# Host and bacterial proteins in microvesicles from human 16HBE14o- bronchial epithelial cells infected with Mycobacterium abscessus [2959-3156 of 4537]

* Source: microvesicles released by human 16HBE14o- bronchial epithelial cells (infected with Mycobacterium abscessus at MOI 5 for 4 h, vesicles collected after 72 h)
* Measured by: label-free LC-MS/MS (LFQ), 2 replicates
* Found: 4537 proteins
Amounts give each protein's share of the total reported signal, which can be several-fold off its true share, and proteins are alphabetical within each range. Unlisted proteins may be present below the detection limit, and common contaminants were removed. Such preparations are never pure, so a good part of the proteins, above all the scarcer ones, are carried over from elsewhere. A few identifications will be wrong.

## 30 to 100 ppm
* ABCF2 ATP-binding cassette sub-family F member 2 [Q9UG63] from Homo sapiens
* ACSF2 Medium-chain acyl-CoA ligase ACSF2, mitochondrial [Q96CM8] from Homo sapiens: usual location: mitochondrion
* ACSL4 Long-chain-fatty-acid--CoA ligase 4 [O60488] from Homo sapiens: usual location: mitochondrion and peroxisome
* ADISSP Adipose-secreted signaling protein [Q9GZN8] from Homo sapiens: usual location: secreted
* AGL Glycogen debranching enzyme [P35573] from Homo sapiens: usual location: cytoplasm
* ARL2 ADP-ribosylation factor-like protein 2 [P36404] from Homo sapiens: usual location: mitochondrion and cytoplasm
* ARL3 ADP-ribosylation factor-like protein 3 [P36405] from Homo sapiens: usual location: Golgi and cytoplasm
* ASF1B Histone chaperone ASF1B [Q9NVP2] from Homo sapiens: usual location: nucleus and cytoplasm
* ATP6V1H V-type proton ATPase subunit H [Q9UI12] from Homo sapiens: usual location: cytoplasmic vesicle and clathrin-coated vesicle membrane
* BCCIP BRCA2 and CDKN1A-interacting protein [Q9P287] from Homo sapiens: usual location: nucleus and cytoplasm
* BLVRA Biliverdin reductase A [P53004] from Homo sapiens: usual location: cytoplasm and cytosol
* BUD31 Protein BUD31 homolog [P41223] from Homo sapiens: usual location: nucleus
* CAV2 Caveolin-2 [P51636] from Homo sapiens: usual location: nucleus and cytoplasm
* CBR3 Carbonyl reductase [NADPH] 3 [O75828] from Homo sapiens: usual location: cytoplasm
* CBX1 Chromobox protein homolog 1 [P83916] from Homo sapiens: usual location: nucleus
* CD46 Membrane cofactor protein [P15529] from Homo sapiens: usual location: cytoplasmic vesicle and secretory vesicle
* CD55 Complement decay-accelerating factor [P08174] from Homo sapiens: usual location: cell membrane and secreted
* CDK5RAP3 CDK5 regulatory subunit-associated protein 3 [Q96JB5] from Homo sapiens: usual location: endoplasmic reticulum and cytoplasm
* CELF1 CUGBP Elav-like family member 1 [Q92879] from Homo sapiens: usual location: nucleus and cytoplasm
* CEMIP2 Cell surface hyaluronidase CEMIP2 [Q9UHN6] from Homo sapiens: usual location: cell membrane
* CIAO1 Probable cytosolic iron-sulfur protein assembly protein CIAO1 [O76071] from Homo sapiens: usual location: cytoplasm
* CISD1 CDGSH iron-sulfur domain-containing protein 1 [Q9NZ45] from Homo sapiens: usual location: mitochondrion
* CLPTM1L Lipid scramblase CLPTM1L [Q96KA5] from Homo sapiens: usual location: endoplasmic reticulum
* CORO7 Coronin-7 [P57737] from Homo sapiens: usual location: Golgi and cytoplasmic vesicle
* COX7A2L Cytochrome c oxidase subunit 7A2-like, mitochondrial [O14548] from Homo sapiens: usual location: mitochondrion
* CPSF3 Cleavage and polyadenylation specificity factor subunit 3 [Q9UKF6] from Homo sapiens: usual location: nucleus
* CPT1A Carnitine O-palmitoyltransferase 1, liver isoform [P50416] from Homo sapiens: usual location: mitochondrion
* CSNK1A1/CSNK1A1L Casein kinase I isoform alpha [P48729] from Homo sapiens: usual location: cytoplasm and cytoskeleton
* CSTF2 Cleavage stimulation factor subunit 2 [P33240] from Homo sapiens: usual location: nucleus
* CUL1 Cullin-1 [Q13616] from Homo sapiens
* DDI2 Protein DDI1 homolog 2 [Q5TDH0] from Homo sapiens: usual location: cytoplasm and cytosol
* DGKA Diacylglycerol kinase alpha [P23743] from Homo sapiens: usual location: cytoplasm and cytosol
* DHX29 ATP-dependent RNA helicase DHX29 [Q7Z478] from Homo sapiens: usual location: cytoplasm
* DNAJC2 DnaJ homolog subfamily C member 2 [Q99543] from Homo sapiens: usual location: nucleus and cytoplasm
* DNAJC9 DnaJ homolog subfamily C member 9 [Q8WXX5] from Homo sapiens: usual location: nucleus and cytoplasm
* DRG2 Developmentally-regulated GTP-binding protein 2 [P55039] from Homo sapiens: usual location: nucleus and cytoplasm
* DUSP3 Dual specificity protein phosphatase 3 [P51452] from Homo sapiens: usual location: nucleus and cytoplasm
* DYNC1LI1 Cytoplasmic dynein 1 light intermediate chain 1 [Q9Y6G9] from Homo sapiens: usual location: cytoplasm and chromosome
* ECE1 Endothelin-converting enzyme 1 [P42892] from Homo sapiens: usual location: cell membrane
* EIF2B1 Translation initiation factor eIF2B subunit alpha [Q14232] from Homo sapiens: usual location: cytoplasm and cytosol
* EIF4E2 Eukaryotic translation initiation factor 4E type 2 [O60573] from Homo sapiens: usual location: cytoplasm and p-body
* EMD Emerin [P50402] from Homo sapiens: usual location: nucleus
* ERLEC1 Endoplasmic reticulum lectin 1 [Q96DZ1] from Homo sapiens: usual location: endoplasmic reticulum
* EXOSC3 Exosome complex component RRP40 [Q9NQT5] from Homo sapiens: usual location: cytoplasm and nucleus
* EXOSC6 Exosome complex component MTR3 [Q5RKV6] from Homo sapiens: usual location: cytoplasm and nucleus
* FDFT1 Squalene synthase [P37268] from Homo sapiens: usual location: endoplasmic reticulum
* FIS1 Mitochondrial fission 1 protein [Q9Y3D6] from Homo sapiens: usual location: mitochondrion and peroxisome
* FKBP8 Peptidyl-prolyl cis-trans isomerase FKBP8 [Q14318] from Homo sapiens: usual location: mitochondrion
* fmt Methionyl-tRNA formyltransferase [B1MCB9] from Mycobacteroides abscessus
* glgC Glucose-1-phosphate adenylyltransferase [B1MLL3] from Mycobacteroides abscessus
* GRB2 Growth factor receptor-bound protein 2 [P62993] from Homo sapiens: usual location: nucleus and cytoplasm
* HPCAL1/HPCA Hippocalcin-like protein 1 [P37235] from Homo sapiens: usual location: membrane
* hrcA Heat-inducible transcription repressor HrcA [B1MN38] from Mycobacteroides abscessus
* ILVBL 2-hydroxyacyl-CoA lyase 2 [A1L0T0] from Homo sapiens: usual location: endoplasmic reticulum
* ISYNA1 Inositol-3-phosphate synthase 1 [Q9NPH2] from Homo sapiens: usual location: cytoplasm
* IVD Isovaleryl-CoA dehydrogenase, mitochondrial [P26440] from Homo sapiens: usual location: mitochondrion
* KIFBP KIF-binding protein [Q96EK5] from Homo sapiens: usual location: cytoplasm and cytoskeleton
* LAMA3 Laminin subunit alpha-3 [Q16787] from Homo sapiens: usual location: secreted and extracellular space
* LAMC2 Laminin subunit gamma-2 [Q13753] from Homo sapiens: usual location: secreted and extracellular space
* LAS1L Ribosomal biogenesis protein LAS1L [Q9Y4W2] from Homo sapiens: usual location: nucleus and nucleolus
* LEMD2 LEM domain-containing protein 2 [Q8NC56] from Homo sapiens: usual location: nucleus and cytoplasm
* LIMS1 LIM and senescent cell antigen-like-containing domain protein 1 [P48059] from Homo sapiens: usual location: cell junction and focal adhesion
* lnt Apolipoprotein N-acyltransferase [B1MAL6] from Mycobacteroides abscessus
* LRBA Lipopolysaccharide-responsive and beige-like anchor protein [P50851] from Homo sapiens: usual location: cell membrane and endoplasmic reticulum
* LUC7L3 Luc7-like protein 3 [O95232] from Homo sapiens: usual location: nucleus
* lysX Lysylphosphatidylglycerol biosynthesis bifunctional protein LysX [B1MAX9] from Mycobacteroides abscessus: usual location: cell membrane
* MAB_0109c Copper resistance protein, CopC family [B1MEE5] from Mycobacteroides abscessus
* MAB_0501c Probable peptidase S15 [B1MGR6] from Mycobacteroides abscessus
* MAB_0510c Probable non-ribosomal peptide synthase [B1MGS5] from Mycobacteroides abscessus
* MAB_0624 Probable hydratase/decarboxylase [B1MH38] from Mycobacteroides abscessus
* MAB_0653 Hypothetical MoxR-like ATPase [B1MHS9] from Mycobacteroides abscessus
* MAB_0693 Glutathione peroxidase [B1MHW8] from Mycobacteroides abscessus
* MAB_0750 Oxidoreductase [B1MI24] from Mycobacteroides abscessus
* MAB_0858 Hypothetical luciferase-like monooxygenase [B1MID0] from Mycobacteroides abscessus
* MAB_1005c MCE family protein [B1MJD9] from Mycobacteroides abscessus
* MAB_1006c MCE family protein [B1MJE0] from Mycobacteroides abscessus
* MAB_1053c Chorismate mutase domain-containing protein [B1MJI7] from Mycobacteroides abscessus
* MAB_1181c Lipoprotein LpqV [B1MKH7] from Mycobacteroides abscessus
* MAB_1235 CalR9 protein [B1MKN1] from Mycobacteroides abscessus
* MAB_1315 Lipoprotein LpqW [B1MLH6] from Mycobacteroides abscessus
* MAB_1333 DinB-like domain-containing protein [B1MLJ4] from Mycobacteroides abscessus
* MAB_1565c Alpha-amylase family protein [B1MMT8] from Mycobacteroides abscessus
* MAB_1619 AAA+ ATPase domain-containing protein [B1MMZ2] from Mycobacteroides abscessus
* MAB_1643 Trehalase [B1MN16] from Mycobacteroides abscessus
* MAB_1822 Uncharacterized protein [B1MNK5] from Mycobacteroides abscessus
* MAB_1843 D-alanyl-D-alanine dipeptidase [B1MNM5] from Mycobacteroides abscessus
* MAB_1974 Secreted protein [B1MP05] from Mycobacteroides abscessus
* MAB_2048c Probable cytochrome P450 [B1MP79] from Mycobacteroides abscessus
* MAB_2092 Nucleotidyltransferase [B1MPC2] from Mycobacteroides abscessus
* MAB_2133 Probable response regulator [B1MPG3] from Mycobacteroides abscessus
* MAB_2185 Protein pafB [B1MAJ5] from Mycobacteroides abscessus
* MAB_2293 Transcriptional regulator, MarR family [B1MAV3] from Mycobacteroides abscessus
* MAB_2302 Probable conserved membrane protein, MmpS [B1MAW2] from Mycobacteroides abscessus
* MAB_2443 CinA-like protein [B1MBA3] from Mycobacteroides abscessus
* MAB_2622c Branched-chain amino acid ABC transporter (LivF) [B1MBT1] from Mycobacteroides abscessus
* MAB_2710c Kinase ArgK [B1MC18] from Mycobacteroides abscessus
* MAB_2876c GTP diphosphokinase [B1MCI4] from Mycobacteroides abscessus
* MAB_3086 Lipid/polyisoprenoid-binding YceI-like domain-containing protein [B1MD43] from Mycobacteroides abscessus
* MAB_3090c Dihydrofolate reductase [B1MD46] from Mycobacteroides abscessus
* MAB_3223c Signal peptidase I [B1MDI0] from Mycobacteroides abscessus
* MAB_3250c Transcriptional regulatory protein KdpE [B1MDK7] from Mycobacteroides abscessus
* MAB_3312 Transcriptional regulator, TetR family [B1MDR9] from Mycobacteroides abscessus
* MAB_3327c Transcriptional regulator, AsnC family [B1MDT4] from Mycobacteroides abscessus
* MAB_3360c NAD(P)-binding domain-containing protein [B1MDW7] from Mycobacteroides abscessus
* MAB_3379 Pyrrolo-quinoline quinone repeat domain-containing protein [B1MDY6] from Mycobacteroides abscessus
* MAB_3505c Heme-binding protein [B1MEX5] from Mycobacteroides abscessus
* MAB_3613c dTDP-4-dehydrorhamnose reductase [B1MF82] from Mycobacteroides abscessus
* MAB_3792 Luciferase-like protein [B1MGC2] from Mycobacteroides abscessus
* MAB_3860c Probable acyl-CoA dehydrogenase FadE [B1MGI9] from Mycobacteroides abscessus
* MAB_3916c Probable conserved secreted protein [B1MHA9] from Mycobacteroides abscessus
* MAB_3941c Quercetin 2,3-dioxygenase [B1MHD4] from Mycobacteroides abscessus
* MAB_3943 Carboxymuconolactone decarboxylase-like domain-containing protein [B1MHD6] from Mycobacteroides abscessus
* MAB_3995 Hydrolase [B1MHI8] from Mycobacteroides abscessus
* MAB_4417c (S)-3-amino-2-methylpropionate transaminase [B1MJY0] from Mycobacteroides abscessus
* MAB_4431 Enoyl-CoA hydratase/isomerase family [B1MJZ4] from Mycobacteroides abscessus
* MAB_4438 AB hydrolase-1 domain-containing protein [B1MK01] from Mycobacteroides abscessus
* MAB_4538c Acyl-CoA dehydrogenase FadE [B1MKW2] from Mycobacteroides abscessus
* MAB_4555c Possible glyoxalase/bleomycin resistance protein/ dioxygenase [B1MKX9] from Mycobacteroides abscessus
* MAB_4692c MbtH-like protein [B1MLB5] from Mycobacteroides abscessus
* MAB_4780 MaoC-like dehydratase [B1MM63] from Mycobacteroides abscessus
* MAP4 Microtubule-associated protein 4 [P27816] from Homo sapiens: usual location: cytoplasm and cytoskeleton
* MARK2 Serine/threonine-protein kinase MARK2 [Q7KZI7] from Homo sapiens: usual location: cell membrane and cytoplasm
* mfd Transcription-repair-coupling factor [B1MKF3] from Mycobacteroides abscessus
* MRPL11 Large ribosomal subunit protein uL11m [Q9Y3B7] from Homo sapiens: usual location: mitochondrion
* MRPL43 Large ribosomal subunit protein mL43 [Q8N983] from Homo sapiens: usual location: mitochondrion
* MRPL47 Large ribosomal subunit protein uL29m [Q9HD33] from Homo sapiens: usual location: mitochondrion
* MRPL9 Large ribosomal subunit protein bL9m [Q9BYD2] from Homo sapiens: usual location: mitochondrion
* MSH6 DNA mismatch repair protein Msh6 [P52701] from Homo sapiens: usual location: nucleus and chromosome
* murG UDP-N-acetylglucosamine--N-acetylmuramyl-(pentapeptide) pyrophosphoryl-undecaprenol N-acetylglucosamine transferase [B1MP37] from Mycobacteroides abscessus
* NAT10 RNA cytidine acetyltransferase [Q9H0A0] from Homo sapiens: usual location: nucleus and nucleolus
* NDUFA7 NADH dehydrogenase [ubiquinone] 1 alpha subcomplex subunit 7 [O95182] from Homo sapiens: usual location: mitochondrion
* NDUFB3 NADH dehydrogenase [ubiquinone] 1 beta subcomplex subunit 3 [O43676] from Homo sapiens: usual location: mitochondrion
* NDUFB4 NADH dehydrogenase [ubiquinone] 1 beta subcomplex subunit 4 [O95168] from Homo sapiens: usual location: mitochondrion
* NDUFS3 NADH dehydrogenase [ubiquinone] iron-sulfur protein 3, mitochondrial [O75489] from Homo sapiens: usual location: mitochondrion
* NDUFS5 NADH dehydrogenase [ubiquinone] iron-sulfur protein 5 [O43920] from Homo sapiens: usual location: mitochondrion
* NEDD8 Ubiquitin-like protein NEDD8 [Q15843] from Homo sapiens: usual location: nucleus
* NIPSNAP1 Protein NipSnap homolog 1 [Q9BPW8] from Homo sapiens: usual location: mitochondrion
* NOSIP Nitric oxide synthase-interacting protein [Q9Y314] from Homo sapiens: usual location: cytoplasm and nucleus
* NTMT1 N-terminal Xaa-Pro-Lys N-methyltransferase 1 [Q9BV86] from Homo sapiens: usual location: nucleus
* NUP37 Nucleoporin Nup37 [Q8NFH4] from Homo sapiens: usual location: chromosome and centromere
* NUP43 Nucleoporin Nup43 [Q8NFH3] from Homo sapiens: usual location: chromosome and centromere
* NUP85 Nuclear pore complex protein Nup85 [Q9BW27] from Homo sapiens: usual location: nucleus and nuclear pore complex
* OAS3 2'-5'-oligoadenylate synthase 3 [Q9Y6K5] from Homo sapiens: usual location: cytoplasm and nucleus
* OGFR Opioid growth factor receptor [Q9NZT2] from Homo sapiens: usual location: cytoplasm and nucleus
* PARD6B Partitioning defective 6 homolog beta [Q9BYG5] from Homo sapiens: usual location: cytoplasm and cell membrane
* PDCD11 Protein RRP5 homolog [Q14690] from Homo sapiens: usual location: nucleus and nucleolus
* pheA Prephenate dehydratase [B1MEG8] from Mycobacteroides abscessus
* PLCB3 1-phosphatidylinositol 4,5-bisphosphate phosphodiesterase beta-3 [Q01970] from Homo sapiens: usual location: cytoplasm and membrane
* PLS1 Plastin-1 [Q14651] from Homo sapiens: usual location: cytoplasm and cell projection
* PM20D2 Xaa-Arg dipeptidase [Q8IYS1] from Homo sapiens
* PML Protein PML [P29590] from Homo sapiens: usual location: nucleus and nucleoplasm
* PNN Pinin [Q9H307] from Homo sapiens: usual location: nucleus and cell junction
* POLR1C DNA-directed RNA polymerases I and III subunit RPAC1 [O15160] from Homo sapiens: usual location: nucleus and nucleolus
* POLR2E DNA-directed RNA polymerases I, II, and III subunit RPABC1 [P19388] from Homo sapiens: usual location: nucleus and nucleolus
* poxB Pyruvate dehydrogenase [ubiquinone] [B1MEH0] from Mycobacteroides abscessus
* PPID Peptidyl-prolyl cis-trans isomerase D [Q08752] from Homo sapiens: usual location: cytoplasm and nucleus
* PPIL4 Peptidyl-prolyl cis-trans isomerase-like 4 [Q8WUA2] from Homo sapiens: usual location: nucleus
* PPP1R12A Protein phosphatase 1 regulatory subunit 12A [O14974] from Homo sapiens: usual location: cytoplasm and cytoskeleton
* PPP2R5C Serine/threonine-protein phosphatase 2A 56 kDa regulatory subunit gamma isoform [Q13362] from Homo sapiens: usual location: nucleus and chromosome
* PRKAA1 5'-AMP-activated protein kinase catalytic subunit alpha-1 [Q13131] from Homo sapiens: usual location: cytoplasm and nucleus
* PRPF40A Pre-mRNA-processing factor 40 homolog A [O75400] from Homo sapiens: usual location: nucleus
* PURB Transcriptional regulator protein Pur-beta [Q96QR8] from Homo sapiens: usual location: nucleus
* RAB6D Ras-related protein Rab-6D [Q53S08] from Homo sapiens
* RBM26 RNA-binding protein 26 [Q5T8P6] from Homo sapiens
* RBM28 RNA-binding protein 28 [Q9NW13] from Homo sapiens: usual location: nucleus and nucleolus
* RHOG Rho-related GTP-binding protein RhoG [P84095] from Homo sapiens: usual location: cell membrane
* RP2 Protein XRP2 [O75695] from Homo sapiens: usual location: cell membrane and cell projection
* RTKN Rhotekin [Q9BST9] from Homo sapiens
* SAMM50 Sorting and assembly machinery component 50 homolog [Q9Y512] from Homo sapiens: usual location: mitochondrion and cytoplasm
* SCCPDH Saccharopine dehydrogenase-like oxidoreductase [Q8NBX0] from Homo sapiens
* SCD5 Stearoyl-CoA desaturase 5 [Q86SK9] from Homo sapiens: usual location: endoplasmic reticulum
* SERPINB1 Leukocyte elastase inhibitor [P30740] from Homo sapiens: usual location: secreted and cytoplasm
* SH3GLB1 Endophilin-B1 [Q9Y371] from Homo sapiens: usual location: cytoplasm and Golgi
* SPAG1 Sperm-associated antigen 1 [Q07617] from Homo sapiens: usual location: cytoplasm and dynein axonemal particle
* SPAG9 C-Jun-amino-terminal kinase-interacting protein 4 [O60271] from Homo sapiens: usual location: cytoplasm and perinuclear region
* SPTBN2 Spectrin beta chain, non-erythrocytic 2 [O15020] from Homo sapiens: usual location: cytoplasm and cytoskeleton
* SRGAP2/SRGAP2C SLIT-ROBO Rho GTPase-activating protein 2 [O75044] from Homo sapiens: usual location: cell membrane and cell projection
* SRRM1 Serine/arginine repetitive matrix protein 1 [Q8IYB3] from Homo sapiens: usual location: nucleus
* SRSF10 Serine/arginine-rich splicing factor 10 [O75494] from Homo sapiens: usual location: nucleus and cytoplasm
* STBD1 Starch-binding domain-containing protein 1 [O95210] from Homo sapiens: usual location: preautophagosomal structure membrane and endoplasmic reticulum
* STRN3 Striatin-3 [Q13033] from Homo sapiens: usual location: cytoplasm and membrane
* TBCE Tubulin-specific chaperone E [Q15813] from Homo sapiens: usual location: cytoplasm and cytoskeleton
* TBL2 Transducin beta-like protein 2 [Q9Y4P3] from Homo sapiens
* TFAM Transcription factor A, mitochondrial [Q00059] from Homo sapiens: usual location: mitochondrion
* THUMPD1 THUMP domain-containing protein 1 [Q9NXG2] from Homo sapiens
* TIGAR Fructose-2,6-bisphosphatase TIGAR [Q9NQ88] from Homo sapiens: usual location: cytoplasm and nucleus
* TMTC3 Protein O-mannosyl-transferase TMTC3 [Q6ZXV5] from Homo sapiens: usual location: membrane and endoplasmic reticulum
* tsaD tRNA N6-adenosine threonylcarbamoyltransferase [B1MG63] from Mycobacteroides abscessus: usual location: cytoplasm
* TTC1 Tetratricopeptide repeat protein 1 [Q99614] from Homo sapiens
* TXNDC9 Thioredoxin domain-containing protein 9 [O14530] from Homo sapiens: usual location: cytoplasm and nucleus
* U2SURP U2 snRNP-associated SURP motif-containing protein [O15042] from Homo sapiens: usual location: nucleus
* UBE2G2 Ubiquitin-conjugating enzyme E2 G2 [P60604] from Homo sapiens: usual location: endoplasmic reticulum and lipid droplet
* UBE2Z Ubiquitin-conjugating enzyme E2 Z [Q9H832] from Homo sapiens: usual location: cytoplasm and nucleus
* WASF2 Actin-binding protein WASF2 [Q9Y6W5] from Homo sapiens: usual location: cytoplasm and cytoskeleton
* WDR5 WD repeat-containing protein 5 [P61964] from Homo sapiens: usual location: nucleus
* ZFPL1 Zinc finger protein-like 1 [O95159] from Homo sapiens: usual location: Golgi
* ZNF185 Zinc finger protein 185 [O15231] from Homo sapiens: usual location: cytoplasm and cytoskeleton
* ZRANB2 Zinc finger Ran-binding domain-containing protein 2 [O95218] from Homo sapiens: usual location: nucleus